## FMP45, SUR7 family protein FMP45 in Saccharomyces cerevisiae

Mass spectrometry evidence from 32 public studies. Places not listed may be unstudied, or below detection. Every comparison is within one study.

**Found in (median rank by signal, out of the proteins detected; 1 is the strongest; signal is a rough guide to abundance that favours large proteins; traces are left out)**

- colonies — rank 790 of 2500 (1 study)
- cultured cells — rank 1400 of 3700 (20 studies, middle half 1200 to 1700)

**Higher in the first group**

- tunicamycin (4 h) vs untreated, in rpn4 deletion cells, in wild-type Saccharomyces cerevisiae cells grown in SCD medium: quantified only in rpn4 tunicamycin 4 h (n=4)
- 42 °C for 30 min vs 25 °C, in Saccharomyces cerevisiae cultures (total lysate): quantified only in 42 °C (n=3)
- heat stress 37 °C for 30 min vs 25 °C, both with bortezomib, in Saccharomyces cerevisiae cells in culture, treated with bortezomib: quantified only in 37 °C (n=3)
- ups1Δ vs wild type, in Saccharomyces cerevisiae cells grown in synthetic complete glucose medium: 2.2-fold (n=4)
- 42 °C for 60 min vs 25 °C, wild type, in Saccharomyces cerevisiae cells: quantified only in WT pellet 42C (n=3)
- 37 °C for 60 min vs 25 °C, wild type, in Saccharomyces cerevisiae cells: quantified only in WT pellet 37C (n=3)
- heat stress (39 C) vs unstressed, in formaldehyde cross-linked total lysate (low-speed clarified) of Saccharomyces cerevisiae cells expressing Myc-tagged Tpk3: quantified only in heat stress (n=3)
- glucose starvation in SC medium for 20 h vs exponential growth in glucose medium, in haploid Saccharomyces cerevisiae cells grown in SCD medium: 4.6-fold (n=4)
- prior heat shock vs no heat shock, 1 h glucose starvation, in haploid Saccharomyces cerevisiae cells grown in SCD medium: 19-fold (n=4)
- prior heat shock vs no heat shock, 20 h glucose starvation, in haploid Saccharomyces cerevisiae cells grown in SCD medium: 5.2-fold (n=4)
- prior heat shock vs no heat shock, 1 h glucose starvation with antimycin A, in haploid Saccharomyces cerevisiae cells grown in SCD medium: 17-fold (n=4)
- prior heat shock vs no heat shock, 20 h glucose starvation with antimycin A, in haploid Saccharomyces cerevisiae cells grown in SCD medium: 16-fold (n=4)
- 37 °C vs 23 °C in wild type, in mitochondria isolated from Saccharomyces cerevisiae YPH499 cells: 1.7-fold (n=4)

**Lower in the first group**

- nitrogen limitation (C/N 30) vs carbon limitation, in Saccharomyces cerevisiae chemostat cultures at dilution rate 0.2 per hour: 9.9-fold (n=2)
- nitrogen limitation (C/N 50) vs carbon limitation, in Saccharomyces cerevisiae chemostat cultures at dilution rate 0.2 per hour: 6.4-fold (n=2)
- nitrogen limitation (C/N 115) vs carbon limitation, in Saccharomyces cerevisiae chemostat cultures at dilution rate 0.2 per hour: 5.1-fold (n=2)
- two-compartment scale-down system with glucose gradients vs single well-mixed chemostat, in glucose-limited chemostat cultures of Saccharomyces cerevisiae CEN.PK113-7D: 3.4-fold (n=18)
- Hsf1 depletion with Msn2/Msn4 deletion vs wild type, at 37 °C for 60 min, in Saccharomyces cerevisiae cells: quantified only in WT pellet 37C (n=3)
- Hsf1 depletion with Msn2/Msn4 deletion vs wild type, at 42 °C for 60 min, in Saccharomyces cerevisiae cells: quantified only in WT pellet 42C (n=3)
- Hsf1 depletion with Msn2/Msn4 deletion vs control strain, at 25 °C, in Saccharomyces cerevisiae anchor-away strain cells: 41-fold (n=3)
- Hsf1 depletion with Msn2/Msn4 deletion vs control strain, at 37 °C for 30 min, in Saccharomyces cerevisiae anchor-away strain cells: quantified only in Control 37C (n=3)
- 2 h recovery vs YPE growth, wild type, in Saccharomyces cerevisiae cells: 2-fold (n=3)
- pho81 deletion vs wild type, both under phosphate starvation, in Saccharomyces cerevisiae W303-derived yeast cells: 4.1-fold (n=3)
- atg13 pho81 double deletion vs wild type, both under phosphate starvation, in Saccharomyces cerevisiae W303-derived yeast cells: 3.9-fold (n=3)
- atg13 pho81 double deletion vs wild type, both under nitrogen starvation, in Saccharomyces cerevisiae W303-derived yeast cells: quantified only in WT N-starved (n=3)
- antimycin A vs no antimycin A, 20 h glucose starvation, in haploid Saccharomyces cerevisiae cells grown in SCD medium: 9.8-fold (n=4)

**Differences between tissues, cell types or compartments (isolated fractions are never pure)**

- Elo3-isolated ER membranes vs whole cell lysate, in Saccharomyces cerevisiae cells expressing Elo3 bait grown in SCD complete medium: 9.4-fold higher (n=3)
- Rtn1-isolated ER membranes vs whole cell lysate, in Saccharomyces cerevisiae cells expressing Rtn1 bait grown in SCD complete medium: 10-fold higher (n=3)

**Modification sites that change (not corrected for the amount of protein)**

- S290 phosphorylation (Q07651): 8 days of starvation vs exponential growth, both untreated, in Saccharomyces cerevisiae cells grown in SD medium: 8-fold higher (n=3)
- S290 phosphorylation (Q07651): nitrogen starvation vs exponential growth, wild type, in Saccharomyces cerevisiae wild-type cells grown in synthetic dextrose complete medium: 1.8-fold higher (n=6)
- S290 phosphorylation (Q07651): starvation vs exponential growth, in Saccharomyces cerevisiae BY4741 cells: 5.8-fold higher (n=2)